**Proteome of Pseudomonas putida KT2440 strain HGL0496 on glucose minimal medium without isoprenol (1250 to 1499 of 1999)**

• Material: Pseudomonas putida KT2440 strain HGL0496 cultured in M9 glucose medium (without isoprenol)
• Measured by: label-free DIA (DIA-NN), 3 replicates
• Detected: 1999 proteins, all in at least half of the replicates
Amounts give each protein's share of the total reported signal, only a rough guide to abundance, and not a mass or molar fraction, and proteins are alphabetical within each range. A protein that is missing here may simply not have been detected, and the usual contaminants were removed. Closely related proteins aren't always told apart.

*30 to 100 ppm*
Gene	Accession	Protein
adh	Q88QE2	
agmR	Q88JI4	Glycerol metabolism activator
aguA	Q88R68	Agmatine deiminase
aldA	Q88K06	Aldehyde dehydrogenase
algC	Q88C93	Phosphomannomutase/phosphoglucomutase
amaB	Q88CC3	aldehyde dehydrogenase (NAD(+))
apaH	Q88QT8	Bis(5'-nucleosyl)-tetraphosphatase, symmetrical
argC2	P59308	N-acetyl-gamma-glutamyl-phosphate reductase 2
aroQ1	Q88QD4	3-dehydroquinate dehydratase 1
aspC	Q88GK0	
bkdR	Q88EQ3	Bkd operon transcriptional regulator
bolA	Q88M18	DNA-binding transcriptional dual regulator
cadA-II	Q88QA8	P-type Cu(+) transporter
cbcV	Q88R40	Choline / betaine / carnitine ABC transporter-ATP binding subunit
ccmE	Q88EX9	Cytochrome c-type biogenesis protein CcmE
cioA	Q88E17	Ubiquinol oxidase subunit I, cyanide insensitive
cmaX	Q88L50	CmaX protein
cmoM	Q88QB6	tRNA 5-carboxymethoxyuridine methyltransferase
cobI	Q88DJ8	Precorrin-2 C(20)-methyltransferase
cobJ	Q88DJ9	Precorrin-3B C17-methyltransferase
colR	Q88PE9	DNA-binding response regulator
creA	Q88Q06	
csoR	Q88IN0	Repressor of copper utilisation proteins
cspA-I	Q88MP8	Major cold shock protein
cusF	Q88BZ5	Probable exported copper efflux protein
cyaY	Q88CF6	Iron-sulfur cluster assembly protein CyaY
cysQ	Q88R73	3'(2'),5'-bisphosphate nucleotidase CysQ
dadA2	Q88CB1	D-amino acid dehydrogenase 2
dctA	Q88NL9	C4-dicarboxylate transport protein
dctD-I	Q88R71	HTH-type transcriptional regulatory protein TyrR
dpkA	Q88GX6	Delta(1)-pyrroline-2-carboxylate/Delta(1)-piperideine-2-carboxylate reductase
dsrE	Q88FT9	
dusA	Q88KX0	tRNA-dihydrouridine(20/20a) synthase
epd	Q88D63	Erythrose-4-phosphate dehydrogenase
estC	Q88NS7	Carboxylesterase
eutB	Q88QF1	Ethanolamine ammonia-lyase large subunit
eutC	Q88QF2	Ethanolamine ammonia-lyase small subunit
fdhE	Q88QJ9	Protein FdhE homolog
flgE	Q88ER5	Flagellar hook protein FlgE
fliF	Q88ET4	Flagellar M-ring protein
fliL	Q88EU4	Flagellar protein FliL
folC	Q88LD8	Dihydrofolate synthase/folylpolyglutamate synthase
fruK	Q88PQ4	Phosphofructokinase
ftsK	Q88FS8	DNA translocase FtsK
glpK	Q88NX8	Glycerol kinase
gltJ	Q88NY3	Glutamate / aspartate ABC transporter-permease subunit
glyA1	Q88R12	Serine hydroxymethyltransferase 1
gtsC	Q88P36	Mannose/glucose ABC transporter, permease protein
hda	Q88MA6	Regulator of DnaA that prevents premature reinitiation of DNA replication
hexR	Q88P32	HTH-type transcriptional regulator HexR
hpd	Q88HC7	4-hydroxyphenylpyruvate dioxygenase
hrpB	Q88DQ1	ATP-dependent helicase HrpB
hsdS	Q88DS7	Type I restriction-modification system, S subunit
ihfB	P0A128	Integration host factor subunit beta
iscR	Q88PK9	DNA-binding transcriptional dual regulator 2Fe-2S cluster IscR
ispF	Q88MF3	2-C-methyl-D-erythritol 2,4-cyclodiphosphate synthase
kguT	Q88HI0	2-ketogluconate transporter, putative
ldhA	Q88MC4	D-lactate dehydrogenase
livF-II	Q88DG2	High-affinity branched-chain amino acid transport ATP-binding protein
lolD	Q88KY4	Lipoprotein-releasing system ATP-binding protein LolD
lpd3	Q88C17	
lptC	Q88P97	Lipopolysaccharide export system protein LptC
lysA-I	Q88L58	Diaminopimelate decarboxylase
maf-2	Q88LM1	7-methyl-GTP pyrophosphatase
mazG	Q88MB7	Nucleoside triphosphate pyrophosphohydrolase
metY	Q88JW9	
mgtE	Q88EJ1	Magnesium transporter MgtE
miaA	Q88DD2	tRNA dimethylallyltransferase
mltB	Q88DM0	Membrane-bound lytic murein transglycosylase B
moeA	Q88L14	Molybdopterin molybdenumtransferase
moeB	Q88PW3	Molybdopterin-synthase adenylyltransferase
murU	Q88QT2	N-acetylmuramate alpha-1-phosphate uridylyltransferase
mutM	Q88CQ5	Formamidopyrimidine-DNA glycosylase
nadA	Q88NH8	Quinolinate synthase
nlpD	Q88ME9	
nrdR	Q88QI0	Transcriptional repressor NrdR
nuoA	Q88FH7	NADH-quinone oxidoreductase subunit A
nuoM	Q88FG6	NADH-quinone oxidoreductase subunit M
opdT-I	Q88RT3	Tyrosine-specific outer membrane porin D
pcaJ	P0A101	3-oxoadipate CoA-transferase subunit B
pcm	Q88MF0	Protein-L-isoaspartate O-methyltransferase
pdxA	Q88QT5	4-hydroxythreonine-4-phosphate dehydrogenase
pdxB	Q88L20	Erythronate-4-phosphate dehydrogenase
plsB	Q88MQ0	Glycerol-3-phosphate acyltransferase
pncB	Q88DF7	Nicotinate phosphoribosyltransferase
pntB	Q88RH4	NAD(P) transhydrogenase subunit beta
pprA	Q88RE6	
PP_0063	Q88RR6	Lipid A biosynthesis lauroyl acyltransferase
PP_0086	Q88RP3	Dodecin flavoprotein
PP_0091	Q88RN8	Lipoprotein
PP_0094	Q88RN5	5'-nucleotidase
PP_0242	Q88R91	Transcriptional regulator, TetR family
PP_0285	Q88R49	Probable Fe(2+)-trafficking protein
PP_0416	Q88QS2	Phosphoglycolate phosphatase
PP_0430	Q88QQ8	Uncharacterized protein
PP_0509	Q88QI3	Uncharacterized protein
PP_0563	Q88QD1	diguanylate cyclase
PP_0576	Q88QB8	Lipoprotein
PP_0594	Q88QA0	Transcriptional regulator, TetR family
PP_0637	Q877Q0	Transposase
PP_0695	Q88Q03	Uncharacterized protein
PP_0747	Q88PV1	Hypoxanthine-guanine phosphoribosyltransferase
PP_0749	Q88PU9	Uncharacterized protein
PP_0891	Q88PF9	Lipid/polyisoprenoid-binding YceI-like domain-containing protein
PP_0893	Q88PF7	ThiJ/PfpI family protein
PP_0939	Q88PB1	Carbon-nitrogen hydrolase family protein
PP_0982	Q88P71	Lipopolysaccharide export system permease protein LptF
PP_1013	Q88P40	histidine kinase
PP_1057	Q88NZ6	Transcriptional regulator, PadR family
PP_1135	Q88NS0	Uncharacterized protein
PP_1142	Q88NR3	DUF2288 domain-containing protein
PP_1204	Q88NK3	Lipoprotein
PP_1209	Q88NJ8	Cold-shock protein
PP_1214	Q88NJ3	Probable transcriptional regulatory protein PP_1214
PP_1230	Q88NH9	DUF945 domain-containing protein
PP_1262	Q88NF0	LysR family transcriptional regulator
PP_1274	Q88ND8	Oxidoreductase, short-chain dehydrogenase/reductase family
PP_1395	Q88N21	Transcriptional regulator, AraC family
PP_1397	Q88N19	Uncharacterized protein
PP_1418	Q88N00	Tricarboxylate transport protein TctC
PP_1442	Q88MX6	Proteinase inhibitor I42 chagasin domain-containing protein
PP_1498	Q88MS1	Lipoprotein
PP_1502	Q88MR7	OmpA family protein
PP_1519	Q88MQ1	Lipoprotein
PP_1523	Q88MP7	Uncharacterized protein
PP_1549	Q88MM2	Transcriptional regulator, Cro/CI family
PP_1585	Q88MI6	Antidote protein
PP_1686	Q88M88	Glutathione peroxidase
PP_1789	Q88LY7	phosphoglycolate phosphatase
PP_1794	Q88LY2	DUF4214 domain-containing protein
PP_1795	Q88LY1	Uncharacterized protein
PP_1865	Q877V8	Transposase
PP_1927	Q88LK4	NADPH-dependent FMN reductase ArsH
PP_1964	Q88LG8	dGMP, dTMP, dhydroxyCMP kinase
PP_1968	Q88LG5	TetR family transcriptional regulator
PP_2003	Q88LD2	Lipoprotein
PP_2016	Q88LB9	DUF2797 domain-containing protein
PP_2032	Q88LA3	ATPase
PP_2111	Q88L25	Aerotaxis receptor
PP_2121	Q88L16	Lipoprotein
PP_2165	Q88KX4	Response regulator
PP_2292	Q88KJ8	Uncharacterized protein
PP_2305	Q88KI5	PNPLA domain-containing protein
PP_2325	Q88KG5	2-dehydropantoate 2-reductase
PP_2332	Q88KF8	Retropepsin-like aspartic endopeptidase domain-containing protein
PP_2424	Q88K67	RNA 2',3'-cyclic phosphodiesterase
PP_2449	Q88K43	SPOR domain-containing protein
PP_2462	Q88K30	Lipoprotein
PP_2536	Q88JW1	Glutathione S-transferase family protein
PP_2550	Q88JU7	Probable transcriptional regulatory protein PP_2550
PP_2666	Q88JI3	Rhodanese domain-containing protein
PP_2930	Q88IR9	L-serine ammonia-lyase
PP_3106	Q88I93	Uncharacterized protein
PP_3192	Q88I10	YheO domain-containing protein
PP_3227	Q88HX6	Transcriptional regulator, LysR family
PP_3289	Q88HR4	Acetyltransferase, GNAT family
PP_3290	Q88HR3	Universal stress protein family
PP_3359	Q88HJ7	Hydroxycinnamic acid degradation regulator
PP_3431	Q88HC9	ThiJ/PfpI family protein
PP_3527	Q88H38	Transcriptional regulator, TetR family
PP_3558	Q88H07	Amino acid transporter, periplasmic amino acid-binding protein
PP_3610	Q88GV7	DNA alkylation repair protein
PP_3611	Q88GV6	Uncharacterized protein
PP_3680	Q88GP0	OLD protein-like TOPRIM domain-containing protein
PP_3785	Q88GD9	Uncharacterized protein
PP_3896	Q88G30	Transcriptional regulator, Cro/CI family
PP_3925	Q88G01	Aminoglycoside phosphotransferase domain-containing protein
PP_3989	Q88FU3	DNA (cytosine-5-)-methyltransferase
PP_3997	Q88FT5	Glycosyl transferase
PP_4146	Q88FF1	Peptide ABC transporter, periplamic peptide-binding protein
PP_4151	Q88FE6	Excisionase domain protein
PP_4199	Q88F99	Lipoprotein
PP_4200	Q88F98	Solute-binding protein family 3/N-terminal domain-containing protein
PP_4249	Q88F50	KANL3/Tex30 alpha/beta hydrolase-like domain-containing protein
PP_4261	Q88F38	Cation-transporting P-type ATPase
PP_4295	Q88F05	TetR family transcriptional regulator
PP_4313	Q88EY7	Peptidyl-prolyl cis-trans isomerase
PP_4334	Q88EW8	ParA family protein
PP_4482	Q88EI1	Transcriptional regulator, AraC family
PP_4503	Q88EG2	DNA-binding response regulator
PP_4563	Q88EA3	S1 motif domain-containing protein
PP_4574	Q88E92	VWA domain-containing protein
PP_4748	Q88DS5	Amino acid ABC transporter, periplasmic amino acid-binding protein
PP_4849	Q88DH6	DnaK protein
PP_4906	Q88DC1	HDOD domain-containing protein
PP_4921	Q88DA6	Transporter, NCS1 nucleoside transporter family
PP_4923	Q88DA4	Outer membrane efflux protein
PP_4932	Q88D95	D-arabinose 1-dehydrogenase
PP_4939	Q88D88	Glycosyltransferase family 2 protein
PP_4943	Q88D84	Glycosyl transferase
PP_4971	Q88D56	Membrane-bound lytic murein transglycosylase A
PP_4988	Q88D40	Chemotaxis protein CheA
PP_5034	Q88CZ5	Uncharacterized 21.2 kDa protein in hutC 3'region
PP_5039	Q88CZ0	DUF924 domain-containing protein
PP_5094	Q88CT6	Pyridoxal phosphate homeostasis protein
PP_5100	Q88CT0	dITP/XTP pyrophosphatase
PP_5126	Q88CQ4	HDOD domain-containing protein
PP_5202	Q88CH9	Cell division protein ZapA
PP_5279	Q88CA2	(S)-ureidoglycine aminohydrolase cupin domain-containing protein
PP_5322	Q88C61	Metal ion transporter
PP_5345	Q88C38	Acetyltransferase, GNAT family
PP_5350	Q88C33	Transcriptional regulator, RpiR family
PP_5365	Q88C18	Fatty acid methyltransferase
PP_5377	Q88C06	Metal-binding protein
PP_5393	Q88BZ0	Metal-binding chaperone
prfA	Q88PW5	Peptide chain release factor 1
prpD	Q88KF2	2-methylcitrate dehydratase
pth	Q88PX8	Peptidyl-tRNA hydrolase
ptsN	Q88PA0	Phosphotransferase system enzyme IIA, regulation of potassium transport
purN	Q88MB0	Phosphoribosylglycinamide formyltransferase
puuE	Q88F13	Allantoinase
queD	Q88KE9	6-carboxy-5,6,7,8-tetrahydropterin synthase
queF	Q88KX9	NADPH-dependent 7-cyano-7-deazaguanine reductase
rbsA	Q88K37	
recG	Q88C73	ATP-dependent DNA helicase RecG
rimM	Q88MV5	Ribosome maturation factor RimM
rlmE	Q88DV0	Ribosomal RNA large subunit methyltransferase E
rnc	Q88MY5	Ribonuclease 3
rnd	Q88E75	Ribonuclease D
rnk	Q88CF8	Regulator of nucleotide diphosphokinase
rsmC	Q88PT7	Ribosomal RNA small subunit methyltransferase C
ruvB	Q88NJ0	Holliday junction branch migration complex subunit RuvB
sbcB	Q88N51	Exodeoxyribonuclease I
sbcC	Q88LB1	Nuclease SbcCD subunit C
sbcD	Q88LB0	Nuclease SbcCD subunit D
sdhE	Q88MZ4	FAD assembly factor SdhE
secF	Q88PL4	Protein-export membrane protein SecF
selB	Q88QJ7	Selenocysteyl-tRNA-specific translation elongation factor
selD	P59392	Selenide, water dikinase
selU	Q88PM7	tRNA 2-selenouridine synthase
sixA	Q88FD1	Phosphohistidine phosphatase SixA
smc	Q88F23	Chromosome partition protein Smc
smpB	Q88DT6	SsrA-binding protein
tatD	Q88KH9	Mg-dependent cytoplasmic DNase / RNase
tauA	Q88RA0	Taurine ABC transporter periplasmic binding subunit
tesA	Q88KH2	Acyl-CoA thioesterase I/protease I/lysophospholipase L1
tpm	Q88LQ9	Thiopurine S-methyltransferase
tsaC	Q88RQ9	Threonylcarbamoyl-AMP synthase
tsaD	Q88QU6	tRNA N6-adenosine threonylcarbamoyltransferase
ubiJ	Q88D16	Ubiquinone biosynthesis accessory factor UbiJ
uvrB	Q88LF9	UvrABC system protein B
ybaK	Q88NX6	Cys-tRNA(Pro)/Cys-tRNA(Cys) deacylase
ycaC-IV	Q88CC6	Hydrolase
ycfH	Q88LG6	tRNA D-aminoacylase
yciO	Q88EG5	Maturation enzyme
yeaE	Q88I81	Methylglyoxal reductase
yejF	Q88FE7	ABC-type dipeptide transporter
yfcH	Q88PV5	Conserved protein with NAD(P)-binding Rossmann-fold domain
yfiH	Q88Q72	Purine nucleoside phosphorylase
yqhD	Q88K01	Alcohol dehydrogenase, NAD(P)-dependent